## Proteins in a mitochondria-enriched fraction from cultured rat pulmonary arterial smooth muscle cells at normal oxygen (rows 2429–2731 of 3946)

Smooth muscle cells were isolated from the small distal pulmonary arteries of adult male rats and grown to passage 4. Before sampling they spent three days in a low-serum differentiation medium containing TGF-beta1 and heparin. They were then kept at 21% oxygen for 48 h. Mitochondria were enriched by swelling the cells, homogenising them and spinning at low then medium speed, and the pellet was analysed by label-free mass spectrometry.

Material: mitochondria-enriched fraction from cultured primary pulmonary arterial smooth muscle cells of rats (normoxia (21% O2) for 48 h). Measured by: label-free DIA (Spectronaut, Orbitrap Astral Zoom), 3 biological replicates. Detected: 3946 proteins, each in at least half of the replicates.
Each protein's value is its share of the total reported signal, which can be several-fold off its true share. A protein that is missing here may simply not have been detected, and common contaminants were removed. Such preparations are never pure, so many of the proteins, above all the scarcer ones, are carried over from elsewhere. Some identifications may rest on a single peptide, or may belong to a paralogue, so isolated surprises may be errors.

gene	protein	abundance (ppm)	seen in	usual location
Hsd3b7	3 beta-hydroxysteroid dehydrogenase type 7	21	3/3	endoplasmic reticulum
Celf1	CUGBP Elav-like family member 1	21	3/3	nucleus and cytoplasm
Bst1	ADP-ribosyl cyclase/cyclic ADP-ribose hydrolase 2	21	3/3	cell membrane
St7	Suppressor of tumorigenicity 7 protein	21	3/3	membrane
Fxn	Frataxin, mitochondrial	21	3/3	mitochondrion and cytoplasm
Gas7	Growth arrest-specific protein 7	21	3/3	cytoplasm
F12	Coagulation factor XII	21	3/3	secreted
Ndrg1	Protein NDRG1	21	3/3	cytoplasm and cytosol
Herc4	Probable E3 ubiquitin-protein ligase HERC4	21	3/3	cytoplasm and cytosol
Uck2	Uridine-cytidine kinase 2	21	3/3	
Tmem209	Transmembrane protein 209	20	3/3	membrane and nucleus
Rab29	Ras-related protein Rab-7L1	20	3/3	cell membrane and cytoplasm
Pdcl3	Phosducin-like protein 3	20	3/3	cytoplasm and perinuclear region
Gss	Glutathione synthetase	20	3/3	
Pum3	Pumilio homolog 3	20	3/3	nucleus and nucleolus
Rabggtb	Geranylgeranyl transferase type-2 subunit beta	20	3/3	
Cd14	Monocyte differentiation antigen CD14	20	3/3	cell membrane and secreted
Rab28	Ras-related protein Rab-28	20	3/3	cell membrane and cytoplasm
Pfkp	ATP-dependent 6-phosphofructokinase, platelet type	20	3/3	cytoplasm
Atrn	Attractin	20	3/3	cell membrane and secreted
Coq2	4-hydroxybenzoate polyprenyltransferase, mitochondrial	20	3/3	mitochondrion
Vps28	Vacuolar protein sorting-associated protein 28 homolog	20	3/3	cytoplasm and endosome
Pdpk1	3-phosphoinositide-dependent protein kinase 1	20	3/3	cytoplasm and nucleus
Prkaa2	5'-AMP-activated protein kinase catalytic subunit alpha-2	20	3/3	cytoplasm and nucleus
Mcl1	Induced myeloid leukemia cell differentiation protein Mcl-1 homolog	20	3/3	membrane and cytoplasm
Chordc1	Cysteine and histidine-rich domain-containing protein 1	20	3/3	
Srgap2	SLIT-ROBO Rho GTPase-activating protein 2	20	3/3	cell membrane and cell projection
Smim7	Small integral membrane protein 7	20	3/3	membrane
Aass	Alpha-aminoadipic semialdehyde synthase, mitochondrial	20	3/3	mitochondrion
Ttc39b	Tetratricopeptide repeat protein 39B	20	3/3	
Slc34a1	Sodium-dependent phosphate transport protein 2A	20	3/3	apical cell membrane and cell membrane
Isoc2	Isochorismatase domain-containing protein 2	20	3/3	cytoplasm and nucleus
Eipr1	EARP and GARP complex-interacting protein 1	20	3/3	Golgi
Necap1	Adaptin ear-binding coat-associated protein 1	20	3/3	cytoplasmic vesicle and clathrin-coated vesicle membrane
Tax1bp3	Tax1-binding protein 3	20	3/3	cytoplasm and nucleus
Ccdc86	Coiled-coil domain-containing protein 86	20	3/3	nucleus and chromosome
Wdr26	WD repeat-containing protein 26	20	3/3	cytoplasm and nucleus
Chmp5	Charged multivesicular body protein 5	20	3/3	cytoplasm and cytosol
Dgat1	Diacylglycerol O-acyltransferase 1	20	3/3	endoplasmic reticulum
Nfat5	Nuclear factor of activated T-cells 5	20	3/3	nucleus and cytoplasm
Hspb6	Heat shock protein beta-6	20	3/3	cytoplasm and nucleus
Homer3	Homer protein homolog 3	20	3/3	cytoplasm and postsynaptic density
Cyb5d2	Neuferricin	20	3/3	secreted
P3h2	Prolyl 3-hydroxylase 2	20	3/3	endoplasmic reticulum and sarcoplasmic reticulum
Hax1	HCLS1-associated protein X-1	20	3/3	mitochondrion and endoplasmic reticulum
Pnliprp2	Pancreatic lipase-related protein 2	20	3/3	secreted and zymogen granule membrane
Trpm7	Transient receptor potential cation channel subfamily M member 7	20	3/3	cell membrane and cytoplasmic vesicle membrane
Dennd5a	DENN domain-containing protein 5A	20	3/3	Golgi
Tmem140	Transmembrane protein 140	20	3/3	membrane
Gclm	Glutamate--cysteine ligase regulatory subunit	20	3/3	
Ccdc80	Coiled-coil domain-containing protein 80	20	3/3	secreted and extracellular space
Nip7	60S ribosome subunit biogenesis protein NIP7 homolog	20	3/3	nucleus and nucleolus
Sgta	Small glutamine-rich tetratricopeptide repeat-containing protein alpha	20	3/3	cytoplasm and nucleus
Ctsz	Cathepsin Z	20	3/3	secreted
Mthfd2l	Bifunctional methylenetetrahydrofolate dehydrogenase/cyclohydrolase 2, mitochondrial	20	3/3	mitochondrion
Dnase1l1	Deoxyribonuclease-1-like 1	20	3/3	endoplasmic reticulum
Usp15	Ubiquitin carboxyl-terminal hydrolase 15	20	3/3	cytoplasm and nucleus
Coq4	Ubiquinone biosynthesis protein COQ4 homolog, mitochondrial	20	3/3	mitochondrion
Cirbp	Cold-inducible RNA-binding protein	20	3/3	nucleus and nucleoplasm
Pxmp4	Peroxisomal membrane protein 4	19	3/3	peroxisome
Sfxn5	Sideroflexin-5	19	3/3	mitochondrion
Slc6a9	Sodium- and chloride-dependent glycine transporter 1	19	3/3	cell membrane
Chpt1	Cholinephosphotransferase 1	19	3/3	Golgi
Mark3	MAP/microtubule affinity-regulating kinase 3	19	3/3	cell membrane and cell projection
Cercam	Probable inactive glycosyltransferase 25 family member 3	19	3/3	endoplasmic reticulum
Arl6ip4	ADP-ribosylation factor-like protein 6-interacting protein 4	19	3/3	nucleus and nucleolus
Ankle2	Ankyrin repeat and LEM domain-containing protein 2	19	3/3	endoplasmic reticulum
Pes1	Pescadillo homolog	19	3/3	nucleus and nucleolus
Cyp2c23	Cytochrome P450 2C23	19	3/3	endoplasmic reticulum and microsome membrane
Spats2l	SPATS2-like protein	19	3/3	cytoplasm and nucleus
Arl5a	ADP-ribosylation factor-like protein 5A	19	3/3	
Pgp	Glycerol-3-phosphate phosphatase	19	3/3	
Cnot10	CCR4-NOT transcription complex subunit 10	19	3/3	cytoplasm and nucleus
Dym	Dymeclin	19	3/3	cytoplasm and Golgi
Pfn2	Profilin-2	19	3/3	cytoplasm and cytoskeleton
Nob1	RNA-binding protein NOB1	19	3/3	nucleus
Usp19	Ubiquitin carboxyl-terminal hydrolase 19	19	3/3	endoplasmic reticulum
Crk	Adapter molecule crk	19	3/3	cytoplasm and cell membrane
Bri3	Membrane protein BRI3	19	3/3	lysosome and cytoplasm
Rab3a	Ras-related protein Rab-3A	19	3/3	cytoplasm and cytosol
Cnot9	CCR4-NOT transcription complex subunit 9	19	3/3	nucleus and cytoplasm
Gale	UDP-glucose 4-epimerase	19	3/3	
Gstt2	Glutathione S-transferase theta-2	19	3/3	cytoplasm and cytosol
Coq5	2-methoxy-6-polyprenyl-1,4-benzoquinol methylase, mitochondrial	19	3/3	mitochondrion
Cryz	Quinone oxidoreductase	19	3/3	cytoplasm
Grem1	Gremlin-1	19	3/3	secreted
Itpr2	Inositol 1,4,5-trisphosphate-gated calcium channel ITPR2	19	3/3	endoplasmic reticulum and cytoplasmic vesicle
Apeh	Acylamino-acid-releasing enzyme	19	3/3	cytoplasm
Plcl1	Inactive phospholipase C-like protein 1	19	3/3	cytoplasm
Gga3	ADP-ribosylation factor-binding protein GGA3	19	3/3	Golgi and endosome membrane
Pcnp	PEST proteolytic signal-containing nuclear protein	19	3/3	nucleus
Erbb2	Receptor tyrosine-protein kinase erbB-2	19	3/3	cell membrane and cell projection
Pfdn2	Prefoldin subunit 2	19	3/3	nucleus and cytoplasm
Mafg	Transcription factor MafG	19	3/3	nucleus
Magmas-ps1	Mitochondrial import inner membrane translocase subunit TIM16	19	3/3	mitochondrion
Q5M951	UPF0688 protein C1orf174 homolog	19	3/3	nucleus
Mtm1	Myotubularin	19	3/3	cytoplasm and cell membrane
Lrrc7	Leucine-rich repeat-containing protein 7	19	3/3	cytoplasm and postsynaptic density
Dab2ip	Disabled homolog 2-interacting protein	19	3/3	cytoplasm and cell membrane
Slc52a2	Solute carrier family 52, riboflavin transporter, member 2	19	3/3	cell membrane
Tpra1	Transmembrane protein adipocyte-associated 1	18	3/3	membrane
Vps50	Syndetin	18	3/3	recycling endosome and membrane
Gdap2	Ganglioside-induced differentiation-associated-protein 2	18	3/3	
Map4k3	Mitogen-activated protein kinase kinase kinase kinase 3	18	3/3	
Celf2	CUGBP Elav-like family member 2	18	3/3	nucleus and cytoplasm
Ccs	Copper chaperone for superoxide dismutase	18	3/3	cytoplasm
Gpx3	Glutathione peroxidase 3	18	3/3	secreted
Brix1	Ribosome biogenesis protein BRX1 homolog	18	3/3	nucleus and nucleolus
Ca5b	Carbonic anhydrase 5B, mitochondrial	18	3/3	mitochondrion
Alkbh3	Alpha-ketoglutarate-dependent dioxygenase alkB homolog 3	18	3/3	nucleus and cytoplasm
Kdelr2	ER lumen protein-retaining receptor 2	18	3/3	endoplasmic reticulum and Golgi
Spast	Spastin	18	3/3	membrane and endoplasmic reticulum
Ggta1	N-acetyllactosaminide alpha-1,3-galactosyltransferase	18	3/3	Golgi
Naa25	N-alpha-acetyltransferase 25, NatB auxiliary subunit	18	3/3	cytoplasm
Alg13	UDP-N-acetylglucosamine transferase subunit ALG13	18	3/3	endoplasmic reticulum
Ralgapb	Ral GTPase-activating protein subunit beta	18	3/3	
Banf1	Barrier-to-autointegration factor	18	3/3	nucleus and chromosome
Spr	Sepiapterin reductase	18	3/3	cytoplasm
Micu2	Calcium uptake protein 2, mitochondrial	18	3/3	mitochondrion
Babam2	BRISC and BRCA1-A complex member 2	18	3/3	cytoplasm and nucleus
Ddx46	Probable ATP-dependent RNA helicase DDX46	18	3/3	nucleus and cajal body
Cend1	Cell cycle exit and neuronal differentiation protein 1	18	3/3	membrane
Scap	Sterol regulatory element-binding protein cleavage-activating protein	18	3/3	endoplasmic reticulum and Golgi
Wipf1	WAS/WASL-interacting protein family member 1	18	3/3	cytoplasmic vesicle and cytoplasm
Ptgs2	Prostaglandin G/H synthase 2	18	3/3	microsome membrane and endoplasmic reticulum
Rtn2	Reticulon-2	18	3/3	endoplasmic reticulum and sarcoplasmic reticulum membrane
Pdzrn3	E3 ubiquitin-protein ligase PDZRN3	18	3/3	synapse and cytoplasm
Lonp2	Lon protease homolog 2, peroxisomal	18	3/3	peroxisome
Scamp5	Secretory carrier-associated membrane protein 5	18	3/3	cell membrane and Golgi
Bcar1	Breast cancer anti-estrogen resistance protein 1	18	3/3	cell junction and focal adhesion
Abcc5	ATP-binding cassette sub-family C member 5	18	3/3	basolateral cell membrane and Golgi
Bag1	BAG family molecular chaperone regulator 1	18	3/3	nucleus and cytoplasm
Stk39	STE20/SPS1-related proline-alanine-rich protein kinase	18	3/3	cytoplasm and nucleus
Ltbp1	Latent-transforming growth factor beta-binding protein 1	18	3/3	secreted and extracellular space
Mat2b	Methionine adenosyltransferase 2 subunit beta	18	3/3	
Ppip5k1	Inositol hexakisphosphate and diphosphoinositol-pentakisphosphate kinase 1	18	3/3	cytoplasm and cytosol
Coq3	Ubiquinone biosynthesis O-methyltransferase, mitochondrial	18	3/3	mitochondrion
Acot8	Acyl-coenzyme A thioesterase 8	18	3/3	peroxisome
Slc4a2	Anion exchange protein 2	18	3/3	apical cell membrane and basolateral cell membrane
Pigbos1	Protein PIGBOS1	18	3/3	mitochondrion
Slc19a1	Reduced folate transporter	18	3/3	cell membrane and apical cell membrane
Mark2	Serine/threonine-protein kinase MARK2	17	3/3	cell membrane and lateral cell membrane
Rnmt	mRNA cap guanine-N(7) methyltransferase	17	3/3	nucleus
Tefm	Transcription elongation factor, mitochondrial	17	3/3	mitochondrion
Zfyve21	Zinc finger FYVE domain-containing protein 21	17	3/3	cell junction and focal adhesion
Ubiad1	UbiA prenyltransferase domain-containing protein 1	17	3/3	endoplasmic reticulum and Golgi
Prune2	Protein prune homolog 2	17	3/3	cytoplasm
Pxk	PX domain-containing protein kinase-like protein	17	3/3	cytoplasm and cell membrane
Aak1	AP2-associated protein kinase 1	17	3/3	cell membrane and membrane
Osgep	tRNA N6-adenosine threonylcarbamoyltransferase	17	3/3	cytoplasm and nucleus
Obsl1	Obscurin-like protein 1	17	3/3	cytoplasm and perinuclear region
Ferry3	FERRY endosomal RAB5 effector complex subunit 3	17	3/3	cytoplasm and early endosome
B4galt4	Beta-1,4-galactosyltransferase 4	17	3/3	Golgi and secreted
Lias	Lipoyl synthase, mitochondrial	17	3/3	mitochondrion
Xrcc1	DNA repair protein XRCC1	17	3/3	nucleus and chromosome
Ctbp1	C-terminal-binding protein 1	17	3/3	cytoplasm and nucleus
Parp16	Protein mono-ADP-ribosyltransferase PARP16	17	3/3	endoplasmic reticulum
Slc25a46	Mitochondrial outer membrane protein SLC25A46	17	3/3	mitochondrion
Uchl3	Ubiquitin carboxyl-terminal hydrolase isozyme L3	17	3/3	cytoplasm
Vamp5	Vesicle-associated membrane protein 5	17	3/3	cell membrane and endomembrane system
Nudcd2	NudC domain-containing protein 2	17	3/3	chromosome and centromere
Fgfr1	Fibroblast growth factor receptor 1	17	3/3	cell membrane and nucleus
Bag5	BAG family molecular chaperone regulator 5	17	3/3	
Gpam	Glycerol-3-phosphate acyltransferase 1, mitochondrial	17	3/3	mitochondrion
Ldaf1	Lipid droplet assembly factor 1	17	3/3	endoplasmic reticulum and lipid droplet
Dynlrb1	Dynein light chain roadblock-type 1	17	3/3	cytoplasm and cytoskeleton
Aldh5a1	Succinate-semialdehyde dehydrogenase, mitochondrial	17	3/3	mitochondrion
Arhgef11	Rho guanine nucleotide exchange factor 11	17	3/3	cytoplasm and membrane
Rabep1	Rab GTPase-binding effector protein 1	17	3/3	cytoplasm and early endosome
Megf8	Multiple epidermal growth factor-like domains protein 8	17	3/3	membrane
Mt-nd2	NADH-ubiquinone oxidoreductase chain 2	17	3/3	mitochondrion
Lcmt1	Leucine carboxyl methyltransferase 1	17	3/3	
Hfe	Hereditary hemochromatosis protein homolog	17	3/3	cell membrane
Nr3c1	Glucocorticoid receptor	17	3/3	cytoplasm and nucleus
Nup62	Nuclear pore glycoprotein p62	17	3/3	nucleus and nuclear pore complex
Q6MG12	Uncharacterized protein C6orf136 homolog	16	3/3	
Rae1	mRNA export factor	16	3/3	cytoplasm and nucleus
Chkb	Choline/ethanolamine kinase	16	3/3	
Foxc2	Forkhead box protein C2	16	3/3	nucleus
Jmjd8	JmjC domain-containing protein 8	16	3/3	endoplasmic reticulum and cytoplasm
Nucks1	Nuclear ubiquitous casein and cyclin-dependent kinase substrate 1	16	3/3	nucleus and chromosome
Utp15	U3 small nucleolar RNA-associated protein 15 homolog	16	3/3	nucleus and nucleolus
H1-1	Histone H1.1	16	3/3	nucleus and chromosome
Ggt1	Glutathione hydrolase 1 proenzyme	16	3/3	cell membrane
Ppm1g	Protein phosphatase 1G	16	3/3	cytoplasm and membrane
Ssh3	Protein phosphatase Slingshot homolog 3	16	3/3	cytoplasm and cytoskeleton
Taok2	Serine/threonine-protein kinase TAO2	16	3/3	cytoplasmic vesicle membrane and cytoplasm
Ngly1	Peptide-N(4)-(N-acetyl-beta-glucosaminyl)asparagine amidase	16	3/3	cytoplasm
Dhfr	Dihydrofolate reductase	16	3/3	mitochondrion and cytoplasm
Pygl	Glycogen phosphorylase, liver form	16	3/3	cytoplasm and cytosol
Lgr4	Leucine-rich repeat-containing G-protein coupled receptor 4	16	3/3	cell membrane
Patl1	Protein PAT1 homolog 1	16	3/3	cytoplasm and p-body
Clcn3	H(+)/Cl(-) exchange transporter 3	16	3/3	lysosome and late endosome membrane
G4	Uncharacterized protein C6orf47 homolog	16	3/3	
Bad	Bcl2-associated agonist of cell death	16	2/3	mitochondrion and cytoplasm
Slc25a30	Kidney mitochondrial carrier protein 1	16	3/3	mitochondrion
Hspa1l	Heat shock 70 kDa protein 1-like	16	3/3	
Raf1	RAF proto-oncogene serine/threonine-protein kinase	16	3/3	cytoplasm and cell membrane
Atg7	Ubiquitin-like modifier-activating enzyme ATG7	16	3/3	cytoplasm and preautophagosomal structure
Chdh	Choline dehydrogenase, mitochondrial	16	3/3	mitochondrion
Tsfm	Elongation factor Ts, mitochondrial	16	3/3	mitochondrion
Sgce	Epsilon-sarcoglycan	16	3/3	cell membrane and sarcolemma
Ppm1a	Protein phosphatase 1A	16	3/3	nucleus and cytoplasm
Kidins220	Kinase D-interacting substrate of 220 kDa	16	3/3	membrane and late endosome
Mbnl2	Muscleblind-like protein 2	16	3/3	nucleus and cytoplasm
Srsf9	Serine/arginine-rich splicing factor 9	16	3/3	nucleus
Olfm2	Noelin-2	16	3/3	secreted and synapse
Wdr5	WD repeat-containing protein 5	16	3/3	nucleus
Tpbg	Trophoblast glycoprotein	16	3/3	cell membrane
Noc4l	Nucleolar complex protein 4 homolog	16	3/3	nucleus and nucleolus
Srpx2	Sushi repeat-containing protein SRPX2	16	3/3	secreted and cytoplasm
Itgb3	Integrin beta-3	16	3/3	cell membrane and cell projection
Ubtd1	Ubiquitin domain-containing protein 1	16	3/3	
Yap1	Transcriptional coactivator YAP1	16	3/3	cytoplasm and nucleus
Sod3	Extracellular superoxide dismutase [Cu-Zn]	16	3/3	secreted and extracellular space
Adcy3	Adenylate cyclase type 3	16	3/3	cell membrane and Golgi
Acy3	N-acyl-aromatic-L-amino acid amidohydrolase (carboxylate-forming)	16	3/3	apical cell membrane and cytoplasm
Rwdd1	RWD domain-containing protein 1	16	3/3	
Ppat	Amidophosphoribosyltransferase	15	3/3	
Tmem177	Transmembrane protein 177	15	3/3	mitochondrion
Cavin4	Caveolae-associated protein 4	15	3/3	cytoplasm and myofibril
S1pr2	Sphingosine 1-phosphate receptor 2	15	3/3	cell membrane
Slc4a1	Band 3 anion transport protein	15	3/3	cell membrane and basolateral cell membrane
Tbce	Tubulin-specific chaperone E	15	3/3	cytoplasm and cytoskeleton
Cox4i2	Cytochrome c oxidase subunit 4 isoform 2, mitochondrial	15	3/3	mitochondrion
Polb	DNA polymerase beta	15	3/3	nucleus and cytoplasm
Coq7	NADPH-dependent 3-demethoxyubiquinone 3-hydroxylase, mitochondrial	15	3/3	mitochondrion
Rrad	GTP-binding protein RAD	15	3/3	cell membrane
Slc6a8	Sodium- and chloride-dependent creatine transporter 1	15	3/3	cell membrane and apical cell membrane
Mtfr1	Mitochondrial fission regulator 1	15	3/3	mitochondrion
Dmgdh	Dimethylglycine dehydrogenase, mitochondrial	15	3/3	mitochondrion
Daglb	Diacylglycerol lipase-beta	15	3/3	cell membrane
Ppm1k	Protein phosphatase Mn(2+)-dependent 1K	15	3/3	mitochondrion
Rplp1	Large ribosomal subunit protein P1	15	3/3	
Cdkn2aip	CDKN2A-interacting protein	15	3/3	nucleus and nucleoplasm
Ggt7	Glutathione hydrolase 7	15	3/3	membrane
Insr	Insulin receptor	15	3/3	cell membrane and late endosome
Loxl2	Lysyl oxidase homolog 2	15	3/3	secreted and extracellular space
Pdp2	[Pyruvate dehydrogenase [acetyl-transferring]]-phosphatase 2, mitochondrial	15	3/3	mitochondrion
Pomgnt2	Protein O-linked-mannose beta-1,4-N-acetylglucosaminyltransferase 2	15	3/3	endoplasmic reticulum
Shoc2	Leucine-rich repeat protein SHOC-2	15	3/3	cytoplasm and nucleus
Nt5c3b	7-methylguanosine phosphate-specific 5'-nucleotidase	15	3/3	cytoplasm
Q5M888	UPF0415 protein C7orf25 homolog	15	3/3	
Dvl1	Segment polarity protein dishevelled homolog DVL-1	15	3/3	cell membrane and cytoplasm
Sting1	Stimulator of interferon genes protein	15	3/3	endoplasmic reticulum and cytoplasm
Dyrk1a	Dual specificity tyrosine-phosphorylation-regulated kinase 1A	15	3/3	nucleus
Cfap418	Cilia- and flagella-associated protein 418	15	3/3	cytoplasm and photoreceptor inner segment
Fam107b	Protein FAM107B	15	3/3	
Oplah	5-oxoprolinase	15	3/3	cytoplasm and cytosol
Fbxo30	F-box only protein 30	15	3/3	
Slc7a1	High affinity cationic amino acid transporter 1	15	3/3	cell membrane
Hsd11b1	11-beta-hydroxysteroid dehydrogenase 1	15	3/3	endoplasmic reticulum
Scaf8	SR-related and CTD-associated factor 8	15	3/3	nucleus
Nup58	Nucleoporin p58/p45	15	3/3	nucleus and nuclear pore complex
Myl4	Myosin light chain 4	15	3/3	
Wdr44	WD repeat-containing protein 44	15	3/3	cytoplasm and cytosol
Prpf38b	Pre-mRNA-splicing factor 38B	14	3/3	nucleus
Pank4	4'-phosphopantetheine phosphatase	14	3/3	cytoplasm
Maob	Amine oxidase [flavin-containing] B	14	3/3	mitochondrion
Shc1	SHC-transforming protein 1	14	3/3	cytoplasm and cell junction
Rbm10	RNA-binding protein 10	14	3/3	nucleus
Yipf2	Protein YIPF2	14	3/3	Golgi and late endosome membrane
Atg4b	Cysteine protease ATG4B	14	3/3	cytoplasm and cytosol
Tfip11	Tuftelin-interacting protein 11	14	3/3	cytoplasm and nucleus
Cap2	Adenylyl cyclase-associated protein 2	14	3/3	cell membrane
Ncbp1	Nuclear cap-binding protein subunit 1	14	3/3	nucleus and cytoplasm
Slc6a19	Sodium-dependent neutral amino acid transporter B(0)AT1	14	3/3	membrane
Adprh	ADP-ribosylhydrolase ARH1	14	3/3	
Zfp36l1	mRNA decay activator protein ZFP36L1	14	3/3	nucleus and cytoplasm
Acvr1	Activin receptor type-1	14	3/3	membrane
Nxf1	Nuclear RNA export factor 1	14	3/3	nucleus and nucleoplasm
Ppp5c	Serine/threonine-protein phosphatase 5	14	3/3	nucleus and cytoplasm
Hmbs	Porphobilinogen deaminase	14	3/3	cytoplasm and cytosol
Ptpn21	Tyrosine-protein phosphatase non-receptor type 21	14	3/3	cytoplasm and cytoskeleton
Slc25a29	Mitochondrial basic amino acids transporter	14	3/3	mitochondrion
Ankrd1	Ankyrin repeat domain-containing protein 1	14	3/3	nucleus
As3mt	Arsenite methyltransferase	14	3/3	cytoplasm and cytosol
Hdgfl2	Hepatoma-derived growth factor-related protein 2	14	3/3	nucleus and cytoplasm
Ipo13	Importin-13	14	3/3	cytoplasm and nucleus
Mpi	Mannose-6-phosphate isomerase	14	3/3	cytoplasm
Tfb1m	Dimethyladenosine transferase 1, mitochondrial	14	3/3	mitochondrion
Igbp1	Immunoglobulin-binding protein 1	14	3/3	cytoplasm
Eif2d	Eukaryotic translation initiation factor 2D	14	3/3	cytoplasm
Ppp3r1	Calcineurin subunit B type 1	14	3/3	cytoplasm and cytosol
Prune1	Exopolyphosphatase PRUNE1	14	3/3	cytoplasm and nucleus
Lpar1	Lysophosphatidic acid receptor 1	14	3/3	cell surface and cell membrane
Acp5	Tartrate-resistant acid phosphatase type 5	14	3/3	lysosome
Osgepl1	tRNA N6-adenosine threonylcarbamoyltransferase, mitochondrial	14	3/3	mitochondrion
P80349	Fuctinin-3	14	3/3	cytoplasm
Sh3glb2	Endophilin-B2	14	3/3	cytoplasm
Gtf2f2	General transcription factor IIF subunit 2	14	3/3	nucleus
Tbc1d24	TBC1 domain family member 24	14	3/3	
Adam15	Disintegrin and metalloproteinase domain-containing protein 15	14	3/3	endomembrane system and cell junction
Wbp11	WW domain-binding protein 11	14	3/3	nucleus and cytoplasm
Acbd4	Acyl-CoA-binding domain-containing protein 4	14	3/3	
Galm	Galactose mutarotase	14	3/3	cytoplasm
Dnajc2	DnaJ homolog subfamily C member 2	14	3/3	nucleus and cytoplasm
Rbfox2	RNA binding protein fox-1 homolog 2	14	3/3	nucleus and cytoplasm
Tnfrsf11b	Tumor necrosis factor receptor superfamily member 11B	14	3/3	secreted
Syngr1	Synaptogyrin-1	14	3/3	cytoplasmic vesicle and secretory vesicle
Ces1d	Carboxylesterase 1D	14	3/3	endoplasmic reticulum and cytoplasm
Klhl22	Kelch-like protein 22	14	3/3	cytoplasm and cytosol
Fmo1	Flavin-containing monooxygenase 1	14	3/3	endoplasmic reticulum